# SEC12 (Guanine nucleotide-exchange factor SEC12) in Saccharomyces cerevisiae

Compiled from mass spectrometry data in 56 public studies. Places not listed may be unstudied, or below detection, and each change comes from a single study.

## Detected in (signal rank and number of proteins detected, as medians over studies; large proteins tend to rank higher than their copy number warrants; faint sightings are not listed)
cultured cells — #1900 of 3700 (47 studies, middle half 1600 to 2300)

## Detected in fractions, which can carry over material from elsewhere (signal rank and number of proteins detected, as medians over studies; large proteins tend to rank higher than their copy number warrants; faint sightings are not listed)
cultured cells, ER membranes, Rtn1 immunoisolation — #99 of 1600 (1 study)
cultured cells, ER membranes, Elo3 immunoisolation — #160 of 2100 (1 study)
cultured cells, carbonate-washed membranes — #400 of 2900 (1 study)
cultured cells, vacuolar membrane — #430 of 2600 (1 study)
cultured cells, crude membranes — #800 of 3500 (1 study)
cultured cells, 6,000 g pellet — #900 of 4000 (1 study)
cultured cells, mitochondria — #790 of 2800 (1 study)
cultured cells, insoluble fraction — #930 of 3200 (1 study)
cultured cells, 3,000 g pellet — #1200 of 3900 (1 study)

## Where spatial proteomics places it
endoplasmic reticulum — yeast cells

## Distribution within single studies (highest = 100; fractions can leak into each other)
fractions of cultured cells: ER membranes, Rtn1 immunoisolation 100, carbonate-washed membranes 17, crude membranes 9, whole 3
fractions of cultured cells: 6,000 g pellet 100, 3,000 g pellet 80, 1,000 g pellet 72, 12,000 g pellet 47, down to 24,000 g pellet 15

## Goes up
tunicamycin (4 h) vs untreated — wild-type Saccharomyces cerevisiae cells grown in SCD medium — 2.4-fold (n=4)
tunicamycin (4 h) vs untreated, in rpn4 deletion cells — wild-type Saccharomyces cerevisiae cells grown in SCD medium — 1.7-fold (n=4)
10 h vs 0 h in sporulation medium — diploid SK1 budding yeast cells — 2.2-fold (n=3)
8 mM DTT (2 h) vs untreated — whole-cell homogenate of Saccharomyces cerevisiae (strain SSY122) cells grown in SCD medium — 1.8-fold (n=3)
2 ug/ml tunicamycin (3 h) vs untreated — whole-cell homogenate of Saccharomyces cerevisiae (strain SSY122) cells grown in SCD medium — 2.1-fold (n=3)

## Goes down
ndt80 deletion vs wild type, both at 10 h in sporulation medium — diploid SK1 budding yeast cells — 2-fold (n=3)
desiccated and rehydrated soluble fraction vs total lysate — clarified lysate of Saccharomyces cerevisiae BY4742 cells from log-phase culture — 2.9-fold (n=3)
oleate vs glucose as carbon source — whole cells of Saccharomyces cerevisiae strain BY4741 — 1.7-fold (n=4)

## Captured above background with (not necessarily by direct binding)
His-Hsc82 pull-down vs untagged strain pull-down — cobalt-affinity pull-downs from UV-irradiated Saccharomyces cerevisiae W303 cells — quantified only in His-Hsc82 WT (n=3)
Hsp78-GFP pull-down vs control pull-down, both in rho0 cells — anti-GFP pull-downs from Saccharomyces cerevisiae rho0 cells lacking mitochondrial DNA grown in galactose medium — quantified only in rho0 Hsp78-GFP (n=4)
ALFA-tagged Lcb1 pull-down vs untagged control pull-down — anti-ALFA pull-downs from Saccharomyces cerevisiae cells — 8-fold (n=3)
ALFA-tagged Lcb1 lacking transmembrane helix 1 pull-down vs untagged control pull-down — anti-ALFA pull-downs from Saccharomyces cerevisiae cells — 2.5-fold (n=3)

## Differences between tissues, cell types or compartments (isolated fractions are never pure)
Elo3-isolated ER membranes vs whole cell lysate — Saccharomyces cerevisiae cells expressing Elo3 bait grown in SCD complete medium — 36-fold higher (n=3)
Rtn1-isolated ER membranes vs whole cell lysate — Saccharomyces cerevisiae cells expressing Rtn1 bait grown in SCD complete medium — 27-fold higher (n=3)